rbm12 (RNA binding motif protein 12) in Danio rerio [A0A0R4INU1]

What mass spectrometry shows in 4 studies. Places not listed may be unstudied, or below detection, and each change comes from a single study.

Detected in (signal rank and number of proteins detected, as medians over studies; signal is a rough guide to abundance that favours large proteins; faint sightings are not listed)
- larva: no. 1800 of 6000 (1 study)
- larval trunk: no. 2100 of 5700 (1 study)
- PAC2 cells: no. 3300 of 6400 (1 study)
- liver: no. 3000 of 5200 (1 study)